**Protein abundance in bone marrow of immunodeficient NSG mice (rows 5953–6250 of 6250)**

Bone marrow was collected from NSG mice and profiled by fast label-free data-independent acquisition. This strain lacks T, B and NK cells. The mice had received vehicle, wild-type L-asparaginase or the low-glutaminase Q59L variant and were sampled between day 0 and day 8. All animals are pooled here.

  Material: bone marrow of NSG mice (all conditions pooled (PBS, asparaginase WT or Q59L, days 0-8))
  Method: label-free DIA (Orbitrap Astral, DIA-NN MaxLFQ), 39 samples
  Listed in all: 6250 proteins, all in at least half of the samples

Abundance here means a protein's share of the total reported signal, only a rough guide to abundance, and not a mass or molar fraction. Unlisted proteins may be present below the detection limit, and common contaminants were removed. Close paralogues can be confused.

  Hsd17b7, 3-keto-steroid reductase/17-beta-hydroxysteroid dehydrogenase 7	7.1 ppm, found in 28 of 39
  Fhip1b, FHF complex subunit HOOK-interacting protein 1B	7.1 ppm, found in 27 of 39
  Ptprs, Receptor-type tyrosine-protein phosphatase S	7.1 ppm, found in 29 of 39
  Tbc1d20, TBC1 domain family member 20	7.1 ppm, found in 34 of 39
  Ebf1, Transcription factor COE1	7.1 ppm, found in 26 of 39
  Shq1, Protein SHQ1 homolog	7 ppm, found in 27 of 39
  Rrp7a, Ribosomal RNA-processing protein 7 homolog A	7 ppm, found in 24 of 39
  Trpc4ap, Short transient receptor potential channel 4-associated protein	7 ppm, found in 30 of 39
  Snapin, SNARE-associated protein Snapin	7 ppm, found in 21 of 39
  Atn1, Atrophin-1	7 ppm, found in 21 of 39
  Ciz1, CDKN1A interacting zinc finger protein 1	7 ppm, found in 22 of 39
  Prkci, Protein kinase C iota type	7 ppm, found in 22 of 39
  Slc15a2, Solute carrier family 15 member 2	7 ppm, found in 25 of 39
  Rnf181, E3 ubiquitin-protein ligase RNF181	7 ppm, found in 24 of 39
  Pnisr, Arginine/serine-rich protein PNISR	7 ppm, found in 24 of 39
  Itga9, Integrin alpha-9	6.9 ppm, found in 27 of 39
  Mrtfa, Myocardin-related transcription factor A	6.9 ppm, found in 25 of 39
  Cox6a2, Cytochrome c oxidase subunit 6A2, mitochondrial	6.9 ppm, found in 29 of 39
  Trmt44, Probable tRNA (uracil-O(2)-)-methyltransferase	6.9 ppm, found in 25 of 39
  Nop53, Ribosome biogenesis protein NOP53	6.9 ppm, found in 20 of 39
  Hddc3, Guanosine-3',5'-bis(diphosphate) 3'-pyrophosphohydrolase MESH1	6.9 ppm, found in 24 of 39
  Tcf3, Transcription factor E2-alpha	6.9 ppm, found in 22 of 39
  Rilpl2, RILP-like protein 2	6.8 ppm, found in 24 of 39
  Scyl3, Protein-associating with the carboxyl-terminal domain of ezrin	6.8 ppm, found in 24 of 39
  Rgl3, Ral guanine nucleotide dissociation stimulator-like 3	6.8 ppm, found in 28 of 39
  Mapk8ip3, C-Jun-amino-terminal kinase-interacting protein 3	6.8 ppm, found in 21 of 39
  Tsc22d1, TSC22 domain family protein 1	6.8 ppm, found in 33 of 39
  Surf2, Surfeit locus protein 2	6.8 ppm, found in 32 of 39
  Naa38, N-alpha-acetyltransferase 38, NatC auxiliary subunit	6.8 ppm, found in 21 of 39
  Mtatp6, ATP synthase F(0) complex subunit a	6.7 ppm, found in 26 of 39
  Zdhhc20, Palmitoyltransferase ZDHHC20	6.7 ppm, found in 23 of 39
  Rbm12b2, RNA-binding protein 12B-B	6.7 ppm, found in 25 of 39
  Hltf, Helicase-like transcription factor	6.7 ppm, found in 22 of 39
  Tdg, G/T mismatch-specific thymine DNA glycosylase	6.7 ppm, found in 22 of 39
  Slc38a7, Sodium-coupled neutral amino acid transporter 7	6.7 ppm, found in 23 of 39
  Ggps1, Geranylgeranyl pyrophosphate synthase	6.6 ppm, found in 24 of 39
  Ttc4, Tetratricopeptide repeat protein 4	6.6 ppm, found in 22 of 39
  Ppp2r3c, Serine/threonine-protein phosphatase 2A regulatory subunit B'' subunit gamma	6.6 ppm, found in 21 of 39
  Isg20l2, Interferon-stimulated 20 kDa exonuclease-like 2	6.6 ppm, found in 32 of 39
  Tsen2, tRNA-splicing endonuclease subunit Sen2	6.6 ppm, found in 26 of 39
  N4bp2, NEDD4-binding protein 2-like 2	6.6 ppm, found in 26 of 39
  Sergef, Secretion-regulating guanine nucleotide exchange factor	6.6 ppm, found in 24 of 39
  Ube2j2, Ubiquitin-conjugating enzyme E2 J2	6.6 ppm, found in 33 of 39
  Ngdn, Neuroguidin	6.5 ppm, found in 20 of 39
  Usp38, Ubiquitin carboxyl-terminal hydrolase 38	6.5 ppm, found in 31 of 39
  Chchd6, MICOS complex subunit Mic25	6.5 ppm, found in 31 of 39
  Mtrr, Methionine synthase reductase	6.5 ppm, found in 22 of 39
  Adcy7, Adenylate cyclase type 7	6.5 ppm, found in 32 of 39
  Gbp6, Guanylate-binding protein 6	6.5 ppm, found in 20 of 39
  Eef1akmt2, EEF1A lysine methyltransferase 2	6.5 ppm, found in 22 of 39
  Tmcc1, Transmembrane and coiled-coil domains protein 1	6.5 ppm, found in 26 of 39
  Znf687, Zinc finger protein 687	6.5 ppm, found in 29 of 39
  Cnnm2, Metal transporter CNNM2	6.5 ppm, found in 29 of 39
  Reep4, Receptor expression-enhancing protein 4	6.5 ppm, found in 23 of 39
  Trim24, Transcription intermediary factor 1-alpha	6.4 ppm, found in 25 of 39
  Ccnl1, Cyclin-L1	6.4 ppm, found in 24 of 39
  Antxr2, Anthrax toxin receptor 2	6.4 ppm, found in 30 of 39
  Sbf2, Myotubularin-related protein 13	6.4 ppm, found in 21 of 39
  B3galt4, Beta-1,3-galactosyltransferase 4	6.4 ppm, found in 20 of 39
  Bcl2, Apoptosis regulator Bcl-2	6.4 ppm, found in 26 of 39
  Cacna1s, Voltage-dependent L-type calcium channel subunit alpha-1S	6.4 ppm, found in 22 of 39
  Crppa, D-ribitol-5-phosphate cytidylyltransferase	6.4 ppm, found in 20 of 39
  Timm29, Mitochondrial import inner membrane translocase subunit Tim29	6.4 ppm, found in 22 of 39
  Abcb4, Phosphatidylcholine translocator ABCB4	6.4 ppm, found in 23 of 39
  Znf516, Zinc finger protein 516	6.3 ppm, found in 35 of 39
  Cep135, Centrosomal protein of 135 kDa	6.3 ppm, found in 21 of 39
  Zranb2, Zinc finger Ran-binding domain-containing protein 2	6.3 ppm, found in 22 of 39
  Ccdc117, Coiled-coil domain-containing protein 117	6.3 ppm, found in 30 of 39
  Senp7, Sentrin-specific protease 7	6.3 ppm, found in 24 of 39
  Zc3h13, Zinc finger CCCH domain-containing protein 13	6.3 ppm, found in 24 of 39
  Ccnb1, G2/mitotic-specific cyclin-B1	6.3 ppm, found in 29 of 39
  Mst1, Hepatocyte growth factor-like protein	6.3 ppm, found in 25 of 39
  Wdr59, GATOR2 complex protein WDR59	6.3 ppm, found in 29 of 39
  Sfr1, Swi5-dependent recombination DNA repair protein 1 homolog	6.2 ppm, found in 31 of 39
  Tubgcp5, Gamma-tubulin complex component 5	6.2 ppm, found in 25 of 39
  Taf1, Transcription initiation factor TFIID subunit 1	6.2 ppm, found in 27 of 39
  Aatk, Serine/threonine-protein kinase LMTK1	6.2 ppm, found in 22 of 39
  Gan, Gigaxonin	6.1 ppm, found in 22 of 39
  Ppip5k1, Inositol hexakisphosphate and diphosphoinositol-pentakisphosphate kinase 1	6.1 ppm, found in 25 of 39
  Mvb12a, Multivesicular body subunit 12A	6.1 ppm, found in 21 of 39
  Samd11, Sterile alpha motif domain-containing protein 11	6.1 ppm, found in 28 of 39
  Xaf1, XIAP-associated factor 1	6.1 ppm, found in 22 of 39
  Uimc1, BRCA1-A complex subunit RAP80	6.1 ppm, found in 25 of 39
  Gosr2, Golgi SNAP receptor complex member 2	6.1 ppm, found in 33 of 39
  Gtpbp8, GTP-binding protein 8	6.1 ppm, found in 20 of 39
  Proser2, Proline and serine-rich protein 2	6 ppm, found in 25 of 39
  Anapc10, Anaphase-promoting complex subunit 10	6 ppm, found in 24 of 39
  Cenph, Centromere protein H	6 ppm, found in 22 of 39
  Coq3, Ubiquinone biosynthesis O-methyltransferase, mitochondrial	6 ppm, found in 25 of 39
  Retreg2, Reticulophagy regulator 2	6 ppm, found in 26 of 39
  Ncdn, Neurochondrin	6 ppm, found in 22 of 39
  Gk5, Glycerol kinase 5	5.9 ppm, found in 22 of 39
  Ankrd52, Serine/threonine-protein phosphatase 6 regulatory ankyrin repeat subunit C	5.9 ppm, found in 20 of 39
  Dnase1l1, Deoxyribonuclease-1-like 1	5.9 ppm, found in 23 of 39
  Slco2b1, Solute carrier organic anion transporter family member 2B1	5.9 ppm, found in 25 of 39
  Nol6, Nucleolar protein 6	5.9 ppm, found in 22 of 39
  Epc1, Enhancer of polycomb homolog 1	5.8 ppm, found in 26 of 39
  Mpc2, Mitochondrial pyruvate carrier 2	5.8 ppm, found in 28 of 39
  Hmgcr, 3-hydroxy-3-methylglutaryl-coenzyme A reductase	5.8 ppm, found in 25 of 39
  Adam9, Disintegrin and metalloproteinase domain-containing protein 9	5.8 ppm, found in 28 of 39
  Ece1, Endothelin-converting enzyme 1	5.7 ppm, found in 21 of 39
  Aen, Apoptosis-enhancing nuclease	5.7 ppm, found in 22 of 39
  Morf4l1, Mortality factor 4-like protein 1	5.7 ppm, found in 27 of 39
  Smg8, Nonsense-mediated mRNA decay factor SMG8	5.7 ppm, found in 30 of 39
  Znhit6, Box C/D snoRNA protein 1	5.6 ppm, found in 27 of 39
  Prdm10, PR domain zinc finger protein 10	5.6 ppm, found in 24 of 39
  Afg1l, AFG1-like ATPase	5.6 ppm, found in 20 of 39
  Cavin4, Caveolae-associated protein 4	5.6 ppm, found in 23 of 39
  Kdm3a, Lysine-specific demethylase 3A	5.6 ppm, found in 25 of 39
  Bltp3a, Bridge-like lipid transfer protein family member 3A	5.6 ppm, found in 24 of 39
  Ctu1, Cytoplasmic tRNA 2-thiolation protein 1	5.6 ppm, found in 22 of 39
  Szrd1, SUZ RNA-binding domain-containing	5.6 ppm, found in 25 of 39
  Med13, Mediator of RNA polymerase II transcription subunit 13	5.6 ppm, found in 30 of 39
  Uxs1, UDP-glucuronic acid decarboxylase 1	5.6 ppm, found in 22 of 39
  Tada2b, Transcriptional adaptor 2B	5.6 ppm, found in 29 of 39
  Kansl2, KAT8 regulatory NSL complex subunit 2	5.6 ppm, found in 23 of 39
  Ttc28, Tetratricopeptide repeat protein 28	5.5 ppm, found in 21 of 39
  Amd2/Amd1, S-adenosylmethionine decarboxylase proenzyme 2	5.5 ppm, found in 20 of 39
  Asb1, Ankyrin repeat and SOCS box protein 1	5.5 ppm, found in 23 of 39
  Ckap2l, Cytoskeleton-associated protein 2-like	5.5 ppm, found in 20 of 39
  Yap1, Transcriptional coactivator YAP1	5.4 ppm, found in 22 of 39
  Lrrc41, Leucine-rich repeat-containing protein 41	5.4 ppm, found in 24 of 39
  Tpx2, Targeting protein for Xklp2	5.4 ppm, found in 27 of 39
  Dgka, Diacylglycerol kinase alpha	5.4 ppm, found in 20 of 39
  Ints12, Integrator complex subunit 12	5.4 ppm, found in 35 of 39
  Gps2, G protein pathway suppressor 2	5.4 ppm, found in 29 of 39
  Srfbp1, Serum response factor-binding protein 1	5.3 ppm, found in 25 of 39
  Lpin1, Phosphatidate phosphatase LPIN1	5.3 ppm, found in 21 of 39
  Atr, Serine/threonine-protein kinase ATR	5.3 ppm, found in 33 of 39
  Cep97, Centrosomal protein of 97 kDa	5.3 ppm, found in 23 of 39
  Dph1, 2-(3-amino-3-carboxypropyl)histidine synthase subunit 1	5.3 ppm, found in 24 of 39
  Kmt2d, Histone-lysine N-methyltransferase 2D	5.3 ppm, found in 30 of 39
  Fam210a, Protein FAM210A	5.3 ppm, found in 27 of 39
  Rhbdf2, Inactive rhomboid protein 2	5.3 ppm, found in 22 of 39
  Dnajc15, DnaJ homolog subfamily C member 15	5.3 ppm, found in 20 of 39
  Olfml3, Olfactomedin-like protein 3	5.3 ppm, found in 24 of 39
  Etnk1, Ethanolamine kinase 1	5.2 ppm, found in 24 of 39
  Fbxw8, F-box/WD repeat-containing protein 8	5.2 ppm, found in 25 of 39
  Kdm1b, Lysine-specific histone demethylase 1B	5.2 ppm, found in 28 of 39
  Abcc10, ATP-binding cassette sub-family C member 10	5.2 ppm, found in 21 of 39
  Map3k6, Mitogen-activated protein kinase kinase kinase 6	5.2 ppm, found in 30 of 39
  Tmem259, Membralin	5.2 ppm, found in 21 of 39
  Nin, Ninein	5.2 ppm, found in 25 of 39
  Rnf216, E3 ubiquitin-protein ligase RNF216	5.2 ppm, found in 22 of 39
  Tlcd4, TLC domain-containing protein 4	5.2 ppm, found in 20 of 39
  Ark2n, Protein ARK2N	5.1 ppm, found in 25 of 39
  Pdcd2, Programmed cell death protein 2	5.1 ppm, found in 20 of 39
  Cd300a, CMRF35-like molecule 8	5.1 ppm, found in 27 of 39
  Btf3l4, Transcription factor BTF3 homolog 4	5.1 ppm, found in 24 of 39
  Golph3, Golgi phosphoprotein 3	5.1 ppm, found in 27 of 39
  Ccnt2, Cyclin-T2	5.1 ppm, found in 29 of 39
  Srf, Serum response factor	5.1 ppm, found in 21 of 39
  Wipf2, WAS/WASL-interacting protein family member 2	5.1 ppm, found in 20 of 39
  Ap5m1, AP-5 complex subunit mu-1	5.1 ppm, found in 24 of 39
  Zdhhc18, Palmitoyltransferase ZDHHC18	5 ppm, found in 30 of 39
  Cfap418, Cilia- and flagella-associated protein 418	5 ppm, found in 20 of 39
  Slc35a3, UDP-N-acetylglucosamine transporter	5 ppm, found in 24 of 39
  Terf2ip, Telomeric repeat-binding factor 2-interacting protein 1	5 ppm, found in 24 of 39
  Prrc2b, Protein PRRC2B	5 ppm, found in 23 of 39
  Carmil2, Capping protein, Arp2/3 and myosin-I linker protein 2	5 ppm, found in 22 of 39
  Sfxn5, Sideroflexin-5	5 ppm, found in 21 of 39
  Actr5, Actin-related protein 5	5 ppm, found in 28 of 39
  Tbc1d22b, TBC1 domain family, member 22B	5 ppm, found in 26 of 39
  Tmem176b, Transmembrane protein 176B	5 ppm, found in 29 of 39
  Pigg, Phosphatidylinositol glycan anchor biosynthesis, class G	5 ppm, found in 21 of 39
  Dop1a, Protein DOP1A	4.9 ppm, found in 23 of 39
  Dmac2l, ATP synthase subunit s, mitochondrial	4.9 ppm, found in 23 of 39
  Neurl4, Neuralized-like protein 4	4.9 ppm, found in 20 of 39
  Atg13, Autophagy-related protein 13	4.9 ppm, found in 23 of 39
  Usp1, Ubiquitin carboxyl-terminal hydrolase 1	4.9 ppm, found in 27 of 39
  Siae, Sialate O-acetylesterase	4.9 ppm, found in 22 of 39
  Srgap3, SLIT-ROBO Rho GTPase-activating protein 3	4.9 ppm, found in 20 of 39
  Fzr1, Fizzy-related protein homolog	4.9 ppm, found in 26 of 39
  Ifi205a, Interferon-activable protein 205-A	4.9 ppm, found in 21 of 39
  Tmem177, Transmembrane protein 177	4.9 ppm, found in 22 of 39
  Dennd1b, DENN domain-containing protein 1B	4.9 ppm, found in 28 of 39
  Nde1, Nuclear distribution protein nudE homolog 1	4.9 ppm, found in 22 of 39
  Orc2, Origin recognition complex subunit 2	4.9 ppm, found in 22 of 39
  Dnajc30, DnaJ homolog subfamily C member 30, mitochondrial	4.9 ppm, found in 24 of 39
  Rnaseh1, Ribonuclease H1	4.8 ppm, found in 31 of 39
  Lcmt2, tRNA wybutosine-synthesizing protein 4	4.8 ppm, found in 32 of 39
  Mcee, Methylmalonyl-CoA epimerase, mitochondrial	4.8 ppm, found in 21 of 39
  Fyttd1, UAP56-interacting factor	4.8 ppm, found in 23 of 39
  Arl6ip6, ADP-ribosylation factor-like protein 6-interacting protein 6	4.8 ppm, found in 31 of 39
  Nrde2, Nuclear exosome regulator NRDE2	4.7 ppm, found in 27 of 39
  Hps1, BLOC-3 complex member HPS1	4.7 ppm, found in 28 of 39
  Shkbp1, SH3KBP1-binding protein 1	4.7 ppm, found in 23 of 39
  Slc36a1, Proton-coupled amino acid transporter 1	4.7 ppm, found in 30 of 39
  Cep41, Centrosomal protein of 41 kDa	4.7 ppm, found in 27 of 39
  Tada3, Transcriptional adapter 3	4.7 ppm, found in 21 of 39
  Akap11, A kinase anchor protein 11	4.6 ppm, found in 26 of 39
  Srr, Serine racemase	4.6 ppm, found in 24 of 39
  Ddx59, Probable ATP-dependent RNA helicase DDX59	4.6 ppm, found in 30 of 39
  Apobec1, C->U-editing enzyme APOBEC-1	4.5 ppm, found in 20 of 39
  Tlk2, Serine/threonine-protein kinase tousled-like 2	4.5 ppm, found in 20 of 39
  Icmt, Protein-S-isoprenylcysteine O-methyltransferase	4.5 ppm, found in 20 of 39
  Adcy2, Adenylate cyclase type 2	4.5 ppm, found in 25 of 39
  Gnl3l, Guanine nucleotide-binding protein-like 3-like protein	4.4 ppm, found in 24 of 39
  Gtpbp3, 5-taurinomethyluridine-[tRNA] synthase subunit GTPB3, mitochondrial	4.4 ppm, found in 22 of 39
  Elf2, ETS-related transcription factor Elf-2	4.4 ppm, found in 27 of 39
  Ndufaf5, Arginine-hydroxylase NDUFAF5, mitochondrial	4.4 ppm, found in 23 of 39
  Dgkq, Diacylglycerol kinase theta	4.4 ppm, found in 22 of 39
  Cep131, Centrosomal protein of 131 kDa	4.4 ppm, found in 25 of 39
  Bloc1s6, Biogenesis of lysosome-related organelles complex 1 subunit 6	4.4 ppm, found in 22 of 39
  Mecp2, Methyl-CpG-binding protein 2	4.4 ppm, found in 20 of 39
  Rgs12, Regulator of G-protein signaling 12	4.3 ppm, found in 20 of 39
  R3hcc1, R3H and coiled-coil domain-containing protein 1	4.3 ppm, found in 23 of 39
  Ppm1k, Protein phosphatase Mn(2+)-dependent 1K	4.3 ppm, found in 23 of 39
  Bptf, Bromodomain PHD finger transcription factor	4.3 ppm, found in 20 of 39
  Msl1, Male-specific lethal 1 homolog	4.2 ppm, found in 24 of 39
  Brd9, Bromodomain-containing protein 9	4.2 ppm, found in 26 of 39
  Mtcl2, Microtubule cross-linking factor 2	4.2 ppm, found in 22 of 39
  Nr2c2, Nuclear receptor subfamily 2 group C member 2	4.2 ppm, found in 20 of 39
  Unk, RING finger protein unkempt homolog	4.2 ppm, found in 22 of 39
  Glt8d1, Glycosyltransferase 8 domain-containing protein 1	4.2 ppm, found in 28 of 39
  Pick1, PRKCA-binding protein	4.2 ppm, found in 25 of 39
  Pask, PAS domain-containing serine/threonine-protein kinase	4.1 ppm, found in 27 of 39
  Cerk, Ceramide kinase	4.1 ppm, found in 28 of 39
  Nagpa, N-acetylglucosamine-1-phosphodiester alpha-N-acetylglucosaminidase	4.1 ppm, found in 20 of 39
  Whr1, Winged helix repair factor 1	4.1 ppm, found in 27 of 39
  Tek, Angiopoietin-1 receptor	4.1 ppm, found in 23 of 39
  Fez2, Fasciculation and elongation protein zeta-2	4 ppm, found in 23 of 39
  Rnf170, E3 ubiquitin-protein ligase RNF170	4 ppm, found in 24 of 39
  Rcbtb2, RCC1 and BTB domain-containing protein 2	4 ppm, found in 20 of 39
  Pwwp3a, PWWP domain-containing DNA repair factor 3A	4 ppm, found in 20 of 39
  Spty2d1, Protein SPT2 homolog	4 ppm, found in 22 of 39
  Arnt, Aryl hydrocarbon receptor nuclear translocator	3.9 ppm, found in 22 of 39
  Rsf1, Remodeling and spacing factor 1	3.9 ppm, found in 23 of 39
  Pias1, E3 SUMO-protein ligase PIAS1	3.9 ppm, found in 22 of 39
  Spns1, Protein spinster homolog 1	3.9 ppm, found in 22 of 39
  Zcchc4, rRNA N(6)-adenosine-methyltransferase ZCCHC4	3.9 ppm, found in 24 of 39
  Mapda, N6-Methyl-AMP deaminase	3.9 ppm, found in 20 of 39
  Wdr90, WD repeat-containing protein 90	3.9 ppm, found in 23 of 39
  Zfp869, Zinc finger protein 869	3.9 ppm, found in 20 of 39
  Zfc3h1, Zinc finger, C3H1-type containing	3.8 ppm, found in 20 of 39
  Bcl2l11, Bcl-2-like protein 11	3.8 ppm, found in 21 of 39
  Faim, Fas apoptotic inhibitory molecule 1	3.8 ppm, found in 22 of 39
  Slc4a7, Sodium bicarbonate cotransporter 3	3.8 ppm, found in 23 of 39
  Taf5, Transcription initiation factor TFIID subunit 5	3.8 ppm, found in 23 of 39
  Angel2, Protein angel homolog 2	3.7 ppm, found in 21 of 39
  Cfap36, Cilia- and flagella-associated protein 36	3.7 ppm, found in 22 of 39
  Helz, Probable helicase with zinc finger domain	3.7 ppm, found in 21 of 39
  Afap1l2, Actin filament-associated protein 1-like 2	3.6 ppm, found in 21 of 39
  Tatdn3, Putative deoxyribonuclease TATDN3	3.6 ppm, found in 21 of 39
  Phrf1, PHD and RING finger domain-containing protein 1	3.6 ppm, found in 21 of 39
  Gtf2h1, General transcription factor IIH subunit 1	3.6 ppm, found in 26 of 39
  Szt2, KICSTOR complex protein SZT2	3.6 ppm, found in 21 of 39
  Ifit1bl2, Interferon induced protein with tetratricopeptide repeats 1B like 2	3.6 ppm, found in 20 of 39
  Poll, DNA polymerase lambda	3.6 ppm, found in 21 of 39
  Tshz1, Teashirt homolog 1	3.5 ppm, found in 21 of 39
  Efemp1, EGF-containing fibulin-like extracellular matrix protein 1	3.5 ppm, found in 23 of 39
  Ric1, Guanine nucleotide exchange factor subunit RIC1	3.5 ppm, found in 23 of 39
  Sike1, Suppressor of IKBKE 1	3.5 ppm, found in 25 of 39
  Elp6, Elongator complex protein 6	3.5 ppm, found in 22 of 39
  R3hdm2, R3H domain-containing protein 2	3.5 ppm, found in 21 of 39
  Pik3r2, Phosphatidylinositol 3-kinase regulatory subunit beta	3.5 ppm, found in 26 of 39
  Ddx28, Probable ATP-dependent RNA helicase DDX28	3.5 ppm, found in 22 of 39
  Pawr, PRKC apoptosis WT1 regulator protein	3.4 ppm, found in 21 of 39
  Bap1, Ubiquitin carboxyl-terminal hydrolase BAP1	3.4 ppm, found in 22 of 39
  Cxcr4, C-X-C chemokine receptor type 4	3.4 ppm, found in 29 of 39
  Mettl2, tRNA N(3)-cytidine methyltransferase METTL2	3.4 ppm, found in 20 of 39
  Klhl11, Kelch-like protein 11	3.4 ppm, found in 21 of 39
  Med21, Mediator of RNA polymerase II transcription subunit 21	3.4 ppm, found in 25 of 39
  Pclaf, PCNA-associated factor	3.4 ppm, found in 26 of 39
  Mafg, Transcription factor MafG	3.4 ppm, found in 25 of 39
  Recql4, ATP-dependent DNA helicase Q4	3.3 ppm, found in 20 of 39
  Setd1b, Histone-lysine N-methyltransferase SETD1B	3.3 ppm, found in 26 of 39
  Slu7, Pre-mRNA-splicing factor SLU7	3.3 ppm, found in 21 of 39
  Nacc1, Nucleus accumbens-associated protein 1	3.3 ppm, found in 21 of 39
  Zbtb33, Transcriptional regulator Kaiso	3.2 ppm, found in 22 of 39
  Kat8, Histone acetyltransferase KAT8	3.2 ppm, found in 21 of 39
  Tmem9, Proton-transporting V-type ATPase complex assembly regulator TMEM9	3.2 ppm, found in 20 of 39
  Slc25a45, Solute carrier family 25 member 45	3.2 ppm, found in 20 of 39
  Mvb12b, Multivesicular body subunit 12B	3.2 ppm, found in 21 of 39
  Ulk1, Serine/threonine-protein kinase ULK1	3.2 ppm, found in 20 of 39
  Jmjd1c, Probable JmjC domain-containing histone demethylation protein 2C	3.1 ppm, found in 20 of 39
  Ttyh3, Protein tweety homolog 3	3.1 ppm, found in 22 of 39
  Phf23, PHD finger protein 23	3.1 ppm, found in 25 of 39
  Map3k1, Mitogen-activated protein kinase kinase kinase 1	2.9 ppm, found in 27 of 39
  Aven, Cell death regulator Aven	2.9 ppm, found in 21 of 39
  Rbm45, RNA-binding protein 45	2.8 ppm, found in 23 of 39
  Abca13, ATP-binding cassette sub-family A member 13	2.7 ppm, found in 22 of 39
  Smg9, Nonsense-mediated mRNA decay factor SMG9	2.7 ppm, found in 23 of 39
  Cd200, OX-2 membrane glycoprotein	2.7 ppm, found in 20 of 39
  Klhl36, Kelch-like protein 36	2.6 ppm, found in 21 of 39
  Fam111a, Serine protease FAM111A	2.6 ppm, found in 24 of 39
  Rbmx2, RNA-binding motif protein, X-linked 2	2.5 ppm, found in 20 of 39
  Dusp29, Dual specificity phosphatase 29	2.5 ppm, found in 20 of 39
  Mthfsd, Methenyltetrahydrofolate synthase domain-containing protein	2.4 ppm, found in 22 of 39
  Tonsl, Tonsoku-like protein	2.3 ppm, found in 23 of 39
  Arhgap19, Rho GTPase-activating protein 19	1.9 ppm, found in 21 of 39
  Zfp36l2, mRNA decay activator protein ZFP36L2	1.9 ppm, found in 21 of 39
  Fads3, Fatty acid desaturase 3	1.9 ppm, found in 20 of 39
  Ercc5, DNA excision repair protein ERCC-5	1.8 ppm, found in 20 of 39
  Sh3tc2, SH3 domain and tetratricopeptide repeat-containing protein 2	1.7 ppm, found in 20 of 39
  Edrf1, Erythroid differentiation-related factor 1	1.7 ppm, found in 20 of 39
  Ripor3, RIPOR family member 3	1.6 ppm, found in 20 of 39
  Il17ra, Interleukin-17 receptor A	1.2 ppm, found in 20 of 39